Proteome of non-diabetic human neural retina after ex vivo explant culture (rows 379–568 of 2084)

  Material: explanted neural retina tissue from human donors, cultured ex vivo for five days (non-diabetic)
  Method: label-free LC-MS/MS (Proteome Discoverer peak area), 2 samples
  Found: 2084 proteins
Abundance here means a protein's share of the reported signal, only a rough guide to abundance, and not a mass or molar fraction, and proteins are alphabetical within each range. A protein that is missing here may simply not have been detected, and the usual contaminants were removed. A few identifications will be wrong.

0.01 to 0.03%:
AARS1; ACAT1; ACTR1B; ADD1; ADIRF; AGRN; AHCY; AHSG; AIPL1; AKR1C3; ALDH2; ANP32A; ANP32E; AP2A2.
AP2B1; APOE; APRT; ARR3; ASPH; ATP1B2; ATP2B1; ATP2B4; ATP5L; ATP5MF; ATP5PB; ATP6V1B1; ATP6V1E1; BGN.
CA1; CALB2; CAMK2A; CAMK2B; CAMK2D; CAMK2G; CAPZA2; CBR3; CCT4; CCT7; CCT8; CISD1; CKMT1A; CLIC1.
CLIC4; CLIC5; CLIC6; COL4A3; COL4A4; COL4A5; COMT; COTL1; COX6C; DARS1; DDX39B; DHX9; DLAT; DNM3.
DPYSL4; DPYSL5; DYNC1H1; DYNLL2; ECHS1; EEF1G; EIF5A; ENOPH1; EPHX1; FKBP4; FLNA; GNG7; GRHPR; GYG1.
HACD3; HIBADH; HK2; HKDC1; HMGB2; HNRNPAB; HNRNPF; HNRNPH3; IGLC2; IGLL5; IMPDH1; IMPG2; KPNB1; LAMP2.
LAP3; LMNA; LOC102724023; LSAMP; LYPLA1; MAP1A; MAP2; MAPRE3; MARS1; METTL7A; MT-CO2; MT1E; MYL6; NCL.
NDRG1; NDRG2; NDUFA10; NDUFB9; NDUFS1; NDUFS8; NGFR; NIPSNAP1; NOL3; NONO; NPM1; P4HB; PADI2; PARP1.
PCYOX1; PDHB; PDIA6; PFKL; PFN2; PGD; PGRMC2; PITPNM1; PPA2; PPP1CB; PPP2R4; PRKAR2A; PRKDC; PRPS1.
PRPS2; PSIP1; PSMA5; PSME1; PSME2; PTGES3; PTPA; PURA; PVALB; RAB11B; RAB14; RAB6A; RAB6B; RAP1A.
RBP3; RCN1; RDH11; RNH1; RPL11; RPL15; RPL22; RPL3; RPL7; RPL7A; RPLP0; RPS10; RPS18; RPS2.
RPS25; RPS3; RPS3A; RPS4X; RPS5; RPS7; RPS8; RPSA; RS1; RTN3; SAR1A; SAR1B; SEC14L2; SEC22B.
SEPT11; SEPT6; SEPT8; SLC25A12; SLC25A22; SRI; SRSF3; ST13; STIP1; TAGLN3; TARDBP; TCP1; TECR; TMSB4X.
TPM1; TPM2; TPM3; TPM4; TRIM28; TUFM; TXN; TXN2.